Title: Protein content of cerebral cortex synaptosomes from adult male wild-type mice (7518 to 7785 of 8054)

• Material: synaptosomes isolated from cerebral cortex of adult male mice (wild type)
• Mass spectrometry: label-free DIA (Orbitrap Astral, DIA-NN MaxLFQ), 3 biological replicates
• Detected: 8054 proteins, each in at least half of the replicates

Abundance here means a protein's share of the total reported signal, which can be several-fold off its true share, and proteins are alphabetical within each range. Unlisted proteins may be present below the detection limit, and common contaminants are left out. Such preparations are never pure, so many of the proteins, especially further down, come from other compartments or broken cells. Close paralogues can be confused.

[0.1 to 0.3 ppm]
• ATP-dependent translocase ABCB1 (Abcb1a) [P21447]; annotated in: cell membrane and apical cell membrane
• Tyrosine-protein kinase ABL1 (Abl1) [P00520]; annotated in: cytoplasm and cytoskeleton
• Adenylate cyclase type 7 (Adcy7) [P51829]; annotated in: membrane
• Adhesion G protein-coupled receptor E5 (Adgre5) [Q9Z0M6]; annotated in: cell membrane and secreted
• Actin filament-associated protein 1-like 2 (Afap1l2) [Q5DTU0]; annotated in: cytoplasm
• ATPase family gene 2 protein homolog B (Afg2b) [A0A7N9VSG0]; annotated in: cytoplasm and cytoskeleton
• Uncharacterized protein C11orf96 homolog (Ag2) [Q3UPL5]; annotated in: cytoplasm
• Dol-P-Man:Man(7)GlcNAc(2)-PP-Dol alpha-1,6-mannosyltransferase (Alg12) [Q8VDB2]; annotated in: endoplasmic reticulum
• Alpha-ketoglutarate-dependent dioxygenase alkB homolog 3 (Alkbh3) [Q8K1E6]; annotated in: nucleus and cytoplasm
• Ankyrin repeat domain-containing protein 34C (Ankrd34c) [Q8BLB8]
• Apolipoprotein A-II (Apoa2) [P09813]; annotated in: secreted
• ADP-ribosylation factor-like protein 6-interacting protein 4 (Arl6ip4) [Q9JM93]; annotated in: nucleus and nucleolus
• Copper-transporting ATPase 1 (Atp7a) [Q64430]; annotated in: Golgi and cell membrane
• Ataxin-1-like (Atxn1l) [P0C7T6]; annotated in: nucleus and cell projection
• Cell death regulator Aven (Aven) [Q9D9K3]; annotated in: endomembrane system
• Axin-1 (Axin1) [O35625]; annotated in: cytoplasm and nucleus
• Galactosylgalactosylxylosylprotein 3-beta-glucuronosyltransferase 1 (B3gat1) [Q9CW73]; annotated in: Golgi and secreted
• N-acetyl-beta-glucosaminyl-glycoprotein 4-beta-N-acetylgalactosaminyltransferase 1 (B4galnt4) [Q766D5]; annotated in: Golgi
• Beta-1,4-galactosyltransferase 6 (B4galt6) [Q9WVK5]; annotated in: Golgi
• B9 domain-containing protein 1 (B9d1) [Q9R1S0]; annotated in: cytoplasm and cytoskeleton
• Bcl2-associated agonist of cell death (Bad) [Q61337]; annotated in: mitochondrion and cytoplasm
• cDNA sequence BC004004 (BC004004)
• Neurotrophic factor BDNF precursor form (Bdnf) [P21237]; annotated in: secreted
• Carnosine N-methyltransferase (Carnmt1) [Q80UY1]; annotated in: cytoplasm and cytosol
• Calpastatin (Cast) [P51125]
• Chromobox protein homolog 6 (Cbx6) [Q9DBY5]; annotated in: nucleus and chromosome
• Coiled-coil and C2 domain-containing protein 2A (Cc2d2a) [Q8CFW7]; annotated in: cytoplasm and cytoskeleton
• Coiled-coil domain-containing protein 28B (Ccdc28b) [Q8CEG5]; annotated in: cytoplasm and cytoskeleton
• Monocyte differentiation antigen CD14 (Cd14) [P10810]; annotated in: cell membrane and secreted
• CD99 antigen-like protein 2 (Cd99l2) [Q8BIF0]; annotated in: cell membrane and cell junction
• Cytidine deaminase (Cda) [P56389]
• Pre-mRNA-processing factor 17 (Cdc40) [Q9DC48]; annotated in: nucleus
• Cyclin-dependent kinase 13 (Cdk13) [Q69ZA1]; annotated in: nucleus
• Centrosomal protein of 120 kDa (Cep120) [Q7TSG1]; annotated in: cytoplasm and cytoskeleton
• Centrosomal protein of 68 kDa (Cep68) [Q8C0D9]; annotated in: cytoplasm and cytoskeleton
• Chromosome alignment-maintaining phosphoprotein 1 (Champ1) [Q8K327]; annotated in: nucleus and chromosome
• Mitochondrial intermembrane space import and assembly protein 40 (Chchd4) [Q8VEA4]; annotated in: mitochondrion
• Cysteine-rich hydrophobic domain-containing protein 1 (Chic1) [Q8CBW7]; annotated in: cell membrane and cytoplasmic vesicle
• Cysteine-rich hydrophobic domain-containing protein 2 (Chic2) [Q9D9G3]; annotated in: membrane and Golgi
• Muscarinic acetylcholine receptor M2 (Chrm2) [Q9ERZ4]; annotated in: cell membrane and postsynaptic cell membrane
• Carbohydrate sulfotransferase 10 (Chst10) [Q6PGK7]; annotated in: Golgi
• Carbohydrate sulfotransferase 11 (Chst11) [Q9JME2]; annotated in: Golgi
• Cytosolic iron-sulfur assembly component 2A (Ciao2a) [Q9DCL2]; annotated in: cytoplasm
• Polyribonucleotide 5'-hydroxyl-kinase Clp1 (Clp1) [Q99LI9]; annotated in: nucleus
• Clusterin-associated protein 1 (Cluap1) [Q8R3P7]; annotated in: cell projection and cilium
• Corticotropin-releasing factor receptor 1 (Crhr1) [P35347]; annotated in: cell membrane and endosome
• Crooked neck-like protein 1 (Crnkl1) [P63154]; annotated in: nucleus
• Cystin-1 (Cys1) [Q8R4T1]; annotated in: cell projection and cilium membrane
• Cytohesin-4 (Cyth4) [Q80YW0]; annotated in: cell membrane
• D-2-hydroxyglutarate dehydrogenase, mitochondrial (D2hgdh) [Q8CIM3]; annotated in: mitochondrion
• Discoidin, CUB and LCCL domain-containing protein 2 (Dcbld2) [Q91ZV3]; annotated in: membrane
• Serine/threonine-protein kinase DCLK3 (Dclk3) [Q8BWQ5]; annotated in: cytoplasm and nucleus
• ATP-dependent RNA helicase DDX18 (Ddx18) [Q8K363]; annotated in: nucleus and nucleolus
• ATP-dependent RNA helicase DDX39A (Ddx39a) [Q8VDW0]; annotated in: nucleus and cytoplasm
• Dhx16
• Dhx35
• Death-inducer obliterator 1 (Dido1) [Q8C9B9]; annotated in: cytoplasm and nucleus
• DNA methyltransferase 1-associated protein 1 (Dmap1) [Q9JI44]; annotated in: nucleus and cytoplasm
• DnaJ homolog subfamily C member 4 (Dnajc4) [Q9D844]; annotated in: membrane
• Dual specificity protein phosphatase 10 (Dusp10) [Q9ESS0]; annotated in: cytoplasm and nucleus
• Dual specificity protein phosphatase 22 (Dusp22) [Q99N11]; annotated in: cytoplasm
• Segment polarity protein dishevelled homolog DVL-2 (Dvl2) [Q60838]; annotated in: cell membrane and cytoplasm
• Decapping and exoribonuclease protein (Dxo) [O70348]; annotated in: nucleus
• Endothelin-converting enzyme 2 (Ece2/Eef1akmt4-Ece2) [B2RQR8]; annotated in: Golgi and cytoplasmic vesicle
• EF-hand calcium-binding domain-containing protein 14 (Efcab14) [Q8BGQ6]
• Probable RNA-binding protein EIF1AD (Eif1ad) [Q3THJ3]; annotated in: nucleus
• ER membrane protein complex subunit 9 (Emc9) [Q9DB76]; annotated in: endoplasmic reticulum
• Echinoderm microtubule-associated protein-like 3 (Eml3) [Q8VC03]; annotated in: cytoplasm and cytoskeleton
• Protein 4.2 (Epb42) [P49222]; annotated in: cell membrane and cytoplasm
• Epidermal growth factor receptor kinase substrate 8-like protein 1 (Eps8l1) [Q8R5F8]; annotated in: cytoplasm
• GTPase Era, mitochondrial (Eral1) [Q9CZU4]; annotated in: mitochondrion
• General transcription and DNA repair factor IIH helicase subunit XPD (Ercc2) [O08811]; annotated in: nucleus and cytoplasm
• General transcription and DNA repair factor IIH helicase/translocase subunit XPB (Ercc3) [P49135]; annotated in: nucleus
• Exosome complex component CSL4 (Exosc1) [Q9DAA6]; annotated in: nucleus and nucleolus
• Exostosin-like 1 (Extl1) [Q9JKV7]; annotated in: endoplasmic reticulum
• Protein FAM135A (Fam135a) [Q6NS59]
• Leucine repeat adapter protein 25 (Fam89b) [Q9QUI1]; annotated in: cytoplasm and cell projection
• Fbxw17
• F-box/WD repeat-containing protein 7 (Fbxw7) [Q8VBV4]; annotated in: nucleus and nucleoplasm
• Fibroblast growth factor 14 (Fgf14) [P70379]; annotated in: nucleus
• Pre-mRNA 3'-end-processing factor FIP1 (Fip1l1) [Q9D824]; annotated in: nucleus
• Protein FMC1 homolog (Fmc1) [Q9CR13]; annotated in: mitochondrion
• Flavin-containing monooxygenase 5 (Fmo5) [P97872]; annotated in: microsome membrane and endoplasmic reticulum
• FAD-dependent oxidoreductase domain-containing protein 2 (Foxred2) [Q3USW5]; annotated in: endoplasmic reticulum
• Follistatin-related protein 4 (Fstl4) [Q5STE3]; annotated in: secreted
• FYVE and coiled-coil domain-containing protein 1 (Fyco1) [Q8VDC1]; annotated in: cytoplasmic vesicle and autophagosome
• Polypeptide N-acetylgalactosaminyltransferase 18 (Galnt18) [Q8K1B9]; annotated in: Golgi
• Garre1
• Predicted gene, 19410 (Gm19410)
• Glucocorticoid modulatory element-binding protein 1 (Gmeb1) [Q9JL60]; annotated in: nucleus and cytoplasm
• GEM-interacting protein (Gmip) [Q6PGG2]
• Glycerol-3-phosphate acyltransferase 3 (Gpat3) [Q8C0N2]; annotated in: endoplasmic reticulum
• G patch domain-containing protein 11 (Gpatch11) [Q3UFS4]; annotated in: chromosome and centromere
• G-protein coupled receptor 52 (Gpr52) [P0C5J4]; annotated in: cell membrane
• GRAM domain-containing protein 2B (Gramd2b) [Q6PEM6]
• Gasdermin-D (Gsdmd) [Q9D8T2]; annotated in: cytoplasm and cytosol
• Genetic suppressor element 1 (Gse1) [Q3U3C9]
• General transcription factor 3C polypeptide 2 (Gtf3c2) [Q8BL74]; annotated in: nucleus
• Histone deacetylase 9 (Hdac9) [Q99N13]; annotated in: nucleus
• Heme-binding protein 2 (Hebp2) [Q9WU63]; annotated in: cytoplasm and mitochondrion
• Intercellular adhesion molecule 1 (Icam1) [P13597]; annotated in: membrane
• Probable gluconokinase (Idnk) [Q8R0J8]
• Integrator complex subunit 14 (Ints14) [Q8R3P6]; annotated in: nucleus
• Inter-alpha-trypsin inhibitor heavy chain H5 (Itih5) [Q8BJD1]; annotated in: secreted
• Protein JTB (Jtb) [O88824]; annotated in: membrane and mitochondrion
• Kinesin-like protein KIF1C (Kif1c) [O35071]; annotated in: cytoplasm and cytoskeleton
• Kinesin light chain 3 (Klc3) [Q91W40]; annotated in: cytoplasm and cytoskeleton
• Kelch domain-containing protein 4 (Klhdc4) [Q921I2]
• Kelch-like protein 29 (Klhl29) [Q80T74]
• Kelch-like protein 8 (Klhl8) [P59280]
• Trans-L-3-hydroxyproline dehydratase (L3hypdh) [Q9CXA2]
• DNA ligase 3 (Lig3) [P97386]; annotated in: nucleus
• Phosphatidate phosphatase LPIN1 (Lpin1) [Q91ZP3]; annotated in: mitochondrion and cytoplasm
• Lrrn2
• Repressor of RNA polymerase III transcription MAF1 homolog (Maf1) [Q9D0U6]; annotated in: nucleus and cytoplasm
• Matrilin-2 (Matn2) [O08746]; annotated in: secreted
• Muscleblind-like protein 1 (Mbnl1) [Q9JKP5]; annotated in: nucleus and cytoplasm
• Multiple coagulation factor deficiency protein 2 homolog (Mcfd2) [Q8K5B2]; annotated in: endoplasmic reticulum and Golgi
• Induced myeloid leukemia cell differentiation protein Mcl-1 homolog (Mcl1) [P97287]; annotated in: membrane and cytoplasm
• Germinal-center associated nuclear protein (Mcm3ap) [Q9WUU9]; annotated in: cytoplasm and nucleus
• Nuclear protein MDM1 (Mdm1) [Q9D067]; annotated in: nucleus and cytoplasm
• Mediator of RNA polymerase II transcription subunit 30 (Med30) [Q9CQI9]; annotated in: nucleus
• RNA-binding protein MEX3D (Mex3d) [Q3UE17]; annotated in: cytoplasm and nucleus
• Sodium-dependent lysophosphatidylcholine symporter 1 (Mfsd2a) [Q9DA75]; annotated in: cell membrane and endoplasmic reticulum
• Major facilitator superfamily domain-containing protein 8 (Mfsd8) [Q8BH31]; annotated in: endosome membrane and lysosome
• Alpha-1,3-mannosyl-glycoprotein 4-beta-N-acetylglucosaminyltransferase A (Mgat4a) [Q812G0]; annotated in: Golgi and secreted
• Alpha-1,6-mannosylglycoprotein 6-beta-N-acetylglucosaminyltransferase B (Mgat5b) [Q765H6]; annotated in: Golgi
• [F-actin]-monooxygenase MICAL2 (Mical2) [Q8BML1]; annotated in: cytoplasm and nucleus
• Probable ubiquitin carboxyl-terminal hydrolase MINDY-4 (Mindy4) [Q3UQI9]
• CDK-activating kinase assembly factor MAT1 (Mnat1) [P51949]; annotated in: nucleus
• rRNA methyltransferase 3, mitochondrial (Mrm3) [Q5ND52]; annotated in: mitochondrion
• Metallothionein-3 (Mt3) [P28184]
• Protein MTSS 1 (Mtss1) [Q8R1S4]; annotated in: cytoplasm and cytoskeleton
• H/ACA ribonucleoprotein complex non-core subunit NAF1 (Naf1) [Q3UMQ8]; annotated in: cytoplasm and nucleus
• Neutrophil cytosol factor 2 (Ncf2) [O70145]; annotated in: cytoplasm
• Negative elongation factor A (Nelfa) [Q8BG30]; annotated in: nucleus
• Tumor necrosis factor receptor superfamily member 16 (Ngfr) [Q9Z0W1]; annotated in: cell membrane and cytoplasm
• H/ACA ribonucleoprotein complex subunit 2 (Nhp2) [Q9CRB2]; annotated in: nucleus and nucleolus
• Nucleolar protein 11 (Nol11) [Q8BJW5]; annotated in: nucleus and nucleolus
• Nucleolar protein 6 (Nol6) [Q8R5K4]; annotated in: nucleus and nucleolus
• Nucleoplasmin-3 (Npm3) [Q9CPP0]; annotated in: nucleus and nucleolus
• Atrial natriuretic peptide receptor 1 (Npr1) [P18293]; annotated in: membrane
• Neuropeptide Y receptor type 2 (Npy2r) [P97295]; annotated in: cell membrane
• Neuropeptide Y receptor type 5 (Npy5r) [O70342]; annotated in: cell membrane
• Neurotensin receptor type 2 (Ntsr2) [P70310]; annotated in: cell membrane
• Nucleoporin NUP35 (Nup35) [Q8R4R6]; annotated in: nucleus and nuclear pore complex
• 2-oxoglutarate and iron-dependent oxygenase domain-containing protein 3 (Ogfod3) [Q9D136]; annotated in: membrane
• Palladin (Palld) [Q9ET54]; annotated in: cytoplasm and cytoskeleton
• Inactive serine protease PAMR1 (Pamr1) [Q8BU25]; annotated in: secreted
• Protein mono-ADP-ribosyltransferase PARP12 (Parp12) [Q8BZ20]; annotated in: nucleus and Golgi
• Pcdhb20
• Procollagen C-endopeptidase enhancer 1 (Pcolce) [Q61398]; annotated in: secreted
• PDZ and LIM domain protein 3 (Pdlim3) [O70209]; annotated in: cytoplasm and myofibril
• Peroxisomal membrane protein 11A (Pex11a) [Q9Z211]; annotated in: peroxisome
• Phf3
• GPI ethanolamine phosphate transferase 1 (Pign) [Q9R1S3]; annotated in: endoplasmic reticulum
• Phosphatidylinositol N-acetylglucosaminyltransferase subunit Q (Pigq) [Q9QYT7]; annotated in: membrane
• Phosphatidylinositol 4,5-bisphosphate 3-kinase catalytic subunit gamma isoform (Pik3cg) [Q9JHG7]; annotated in: cytoplasm and cell membrane
• cAMP-dependent protein kinase inhibitor alpha (Pkia) [P63248]
• Cytosolic phospholipase A2 epsilon (Pla2g4e) [Q50L42]; annotated in: cytoplasm and cytosol
• Patatin-like phospholipase domain-containing protein 2 (Pnpla2) [Q8BJ56]; annotated in: lipid droplet and cell membrane
• DNA polymerase delta subunit 2 (Pold2) [O35654]; annotated in: nucleus
• DNA polymerase subunit gamma-1 (Polg) [P54099]; annotated in: mitochondrion
• DNA-directed RNA polymerase II subunit RPB4 (Polr2d) [Q9D7M8]; annotated in: nucleus
• Protein O-mannosyl-transferase 1 (Pomt1) [Q8R2R1]; annotated in: endoplasmic reticulum
• Pop1
• RING-type E3 ubiquitin-protein ligase PPIL2 (Ppil2) [Q9D787]; annotated in: nucleus
• Protein phosphatase 1 regulatory subunit 3E (Ppp1r3e) [Q8BRJ4]
• Ppp2r3a
• Protein kinase C eta type (Prkch) [P23298]; annotated in: cytoplasm
• Prolyl-tRNA synthetase associated domain-containing protein 1 (Prorsd1) [Q9D820]
• Pre-mRNA-splicing factor 18 (Prpf18) [Q8BM39]; annotated in: nucleus
• Proline-rich protein 12 (Prr12) [E9PYL2]; annotated in: nucleus and postsynaptic density
• Psmb9
• Pituitary tumor-transforming gene 1 protein-interacting protein (Pttg1ip) [Q8R143]; annotated in: cell membrane and cytoplasm
• Ras-related C3 botulinum toxin substrate 2 (Rac2) [Q05144]; annotated in: cytoplasm and membrane
• Ras association domain-containing protein 5 (Rassf5) [Q5EBH1]; annotated in: cytoplasm and cytoskeleton
• Ribokinase (Rbks) [Q8R1Q9]; annotated in: cytoplasm and nucleus
• Rbm10
• RNA-binding protein 15 (Rbm15) [Q0VBL3]; annotated in: nucleus and nucleoplasm
• Retinol dehydrogenase 10 (Rdh10) [Q8VCH7]; annotated in: microsome membrane and endoplasmic reticulum
• Receptor expression-enhancing protein 3 (Reep3) [Q99KK1]; annotated in: endoplasmic reticulum
• RAB6A-GEF complex partner protein 2 (Rgp1) [Q8BHT7]; annotated in: cytoplasm and cytosol
• 2-5A-dependent ribonuclease (Rnasel) [Q05921]; annotated in: cytoplasm and mitochondrion
• Rho-related GTP-binding protein RhoN (Rnd2) [Q9QYM5]; annotated in: cytoplasmic vesicle and secretory vesicle
• E3 ubiquitin-protein ligase RNF13 (Rnf13) [O54965]; annotated in: endoplasmic reticulum and late endosome membrane
• E3 ubiquitin-protein ligase RNF5 (Rnf5) [O35445]; annotated in: cell membrane and mitochondrion
• Ribonuclease P protein subunit p25 (Rpp25) [Q91WE3]; annotated in: nucleus and nucleolus
• RNA pseudouridylate synthase domain-containing protein 1 (Rpusd1) [Q8VCZ8]
• RNA polymerase I-specific transcription initiation factor RRN3 (Rrn3) [B2RS91]; annotated in: nucleus and nucleolus
• Replication termination factor 2 (Rtf2) [Q99K95]; annotated in: chromosome
• Protein S100-A11 (S100a11) [P50543]; annotated in: cytoplasm and nucleus
• Sterile alpha motif domain-containing protein 10 (Samd10) [Q7TST3]
• Semaphorin-3E (Sema3e) [P70275]; annotated in: secreted
• Sentrin-specific protease 2 (Senp2) [Q91ZX6]; annotated in: nucleus and nuclear pore complex
• Histone-lysine N-methyltransferase SETD1A (Setd1a) [E9PYH6]; annotated in: nucleus and chromosome
• Protein shisa-like-1 (Shisal1) [Q0VBP7]; annotated in: membrane
• Paired amphipathic helix protein Sin3b (Sin3b) [Q62141]; annotated in: nucleus
• Mitochondrial glycine transporter (Slc25a38) [Q91XD8]; annotated in: mitochondrion
• Solute carrier family 35 member E2A (Slc35e2a) [Q8C811]; annotated in: membrane
• Solute carrier family 45 member 4 (Slc45a4) [Q0P5V9]; annotated in: membrane
• Sodium- and chloride-dependent glycine transporter 2 (Slc6a5) [Q761V0]; annotated in: cell membrane
• Mothers against decapentaplegic homolog 1 (Smad1) [P70340]; annotated in: cytoplasm and nucleus
• SWI/SNF-related matrix-associated actin-dependent regulator of chromatin subfamily A containing DEAD/H box 1 (Smarcad1) [Q04692]; annotated in: nucleus and chromosome
• SWI/SNF-related matrix-associated actin-dependent regulator of chromatin subfamily D member 3 (Smarcd3) [Q6P9Z1]; annotated in: nucleus
• Structural maintenance of chromosomes flexible hinge domain-containing protein 1 (Smchd1) [Q6P5D8]; annotated in: chromosome
• Protein SON (Son) [Q9QX47]; annotated in: nucleus
• Spatacsin (Spg11) [Q3UHA3]; annotated in: cytoplasm and cytosol
• Protein spire homolog 2 (Spire2) [Q8K1S6]; annotated in: cytoplasm and cytoskeleton
• Signal peptide peptidase-like 2A (Sppl2a) [Q9JJF9]; annotated in: late endosome membrane and lysosome
• Protein phosphatase Slingshot homolog 1 (Ssh1) [Q76I79]; annotated in: cytoplasm and cytoskeleton
• Afadin- and alpha-actinin-binding protein (Ssx2ip) [Q8VC66]; annotated in: cell junction and adherens junction
• CMP-N-acetylneuraminate-beta-1,4-galactoside alpha-2,3-sialyltransferase (St3gal3) [P97325]; annotated in: membrane and Golgi
• Alpha-N-acetylgalactosaminide alpha-2,6-sialyltransferase 5 (St6galnac5) [Q9QYJ1]; annotated in: Golgi
• Serine/threonine-protein kinase 10 (Stk10) [O55098]; annotated in: cell membrane
• Synaptotagmin-16 (Syt16) [Q7TN83]
• TAF6-like RNA polymerase II p300/CBP-associated factor-associated factor 65 kDa subunit 6L (Taf6l) [Q8R2K4]; annotated in: nucleus
• TBC1 domain family member 8 (Tbc1d8) [Q9Z1A9]
• Tcirg1
• Transcobalamin-2 (Tcn2) [O88968]; annotated in: secreted
• Tectonic-2 (Tctn2) [Q2MV57]; annotated in: membrane and cytoplasm
• Tyrosyl-DNA phosphodiesterase 2 (Tdp2) [Q9JJX7]; annotated in: nucleus and pml body
• Transcription elongation factor, mitochondrial (Tefm) [Q5SSK3]; annotated in: mitochondrion
• Terminal nucleotidyltransferase 4B (Tent4b) [Q68ED3]; annotated in: nucleus and nucleolus
• Telomeric repeat-binding factor 2 (Terf2) [O35144]; annotated in: nucleus and chromosome
• Dimethyladenosine transferase 2, mitochondrial (Tfb2m) [Q3TL26]; annotated in: mitochondrion
• THO complex subunit 2 (Thoc2) [B1AZI6]; annotated in: nucleus and cytoplasm
• Transmembrane emp24 domain-containing protein 1 (Tmed1) [Q3V009]; annotated in: cell membrane and endoplasmic reticulum
• E3 ubiquitin-protein ligase TM129 (Tmem129) [Q8K304]; annotated in: endoplasmic reticulum
• Transmembrane protein 151B (Tmem151b) [Q68FE7]; annotated in: membrane
• Transmembrane protein 184B (Tmem184b) [Q8BG09]; annotated in: membrane
• Transmembrane protein 51 (Tmem51) [Q99LG1]; annotated in: membrane
• Transmembrane protein 53 (Tmem53) [Q9D0Z3]; annotated in: nucleus
• Transmembrane protein 59 (Tmem59) [Q9QY73]; annotated in: late endosome membrane and lysosome
• Protein O-mannosyl-transferase TMTC1 (Tmtc1) [Q3UV71]; annotated in: membrane and endoplasmic reticulum
• TNFAIP3-interacting protein 1 (Tnip1) [Q9WUU8]; annotated in: cytoplasm and nucleus
• Torsin-3A (Tor3a) [Q9ER38]; annotated in: cytoplasm and endoplasmic reticulum
• Trophoblast glycoprotein-like (Tpbgl) [Q8C013]; annotated in: membrane
• Tropomyosin beta chain (Tpm2) [P58774]; annotated in: cytoplasm and cytoskeleton
• Taperin (Tprn) [A2AI08]; annotated in: cell projection and stereocilium
• Thyrotropin-releasing hormone receptor (Trhr) [P21761]; annotated in: cell membrane
• TP53-regulated inhibitor of apoptosis 1 (Triap1) [Q9D8Z2]; annotated in: mitochondrion
• E3 ubiquitin-protein ligase TRIM35 (Trim35) [Q8C006]; annotated in: cytoplasm and nucleus
• Cdc42-interacting protein 4 (Trip10) [Q8CJ53]; annotated in: cytoplasm and cytoskeleton
• Thyroid receptor-interacting protein 6 (Trip6) [Q9Z1Y4]; annotated in: cytoplasm and cytoskeleton
• Short transient receptor potential channel 5 (Trpc5) [Q9QX29]; annotated in: cell membrane
• Tau-tubulin kinase 2 (Ttbk2) [Q3UVR3]; annotated in: cell projection and cilium
• Ttc13
• Gamma-taxilin (Txlng) [Q8BHN1]; annotated in: nucleus and cytoplasm
• Ubiquitin-conjugating enzyme E2 E2 (Ube2e2) [Q91W82]
• Uggt2
• Protein unc-93 homolog B1 (Unc93b1) [Q8VCW4]; annotated in: endoplasmic reticulum and endosome
• Serine/threonine-protein kinase VRK1 (Vrk1) [Q80X41]; annotated in: nucleus and cytoplasm
• von Willebrand factor A domain-containing protein 1 (Vwa1) [Q8R2Z5]; annotated in: secreted and extracellular space
• von Willebrand factor A domain-containing protein 5B1 (Vwa5b1) [A9Z1V5]; annotated in: secreted
• WD repeat-containing protein 19 (Wdr19) [Q3UGF1]; annotated in: cell projection and cilium
• Whirlin (Whrn) [Q80VW5]; annotated in: cytoplasm and cell projection
• WD repeat-containing protein WRAP73 (Wrap73) [Q9JM98]; annotated in: cytoplasm and cytoskeleton
• Xylosyltransferase 1 (Xylt1) [Q811B1]; annotated in: Golgi
• Transcriptional coactivator YAP1 (Yap1) [P46938]; annotated in: cytoplasm and nucleus
• Y-box-binding protein 3 (Ybx3) [Q9JKB3]; annotated in: cytoplasm and nucleus
• Zinc finger CCCH domain-containing protein 14 (Zc3h14) [Q8BJ05]; annotated in: nucleus
• Zinc finger CCCH-type antiviral protein 1 (Zc3hav1) [Q3UPF5]; annotated in: cytoplasm and nucleus
• Zinc finger CCHC domain-containing protein 17 (Zcchc17) [Q9ESX4]; annotated in: nucleus and nucleolus
• Zinc finger CCHC domain-containing protein 8 (Zcchc8) [Q9CYA6]; annotated in: nucleus and nucleoplasm
• Zinc finger protein 385A (Znf385a) [Q8VD12]; annotated in: cytoplasm and nucleus
• Zinc finger protein 830 (Znf830) [Q8R1N0]; annotated in: nucleus and chromosome
• E3 ubiquitin-protein ligase ZNRF2 (Znrf2) [Q71FD5]; annotated in: endosome membrane and lysosome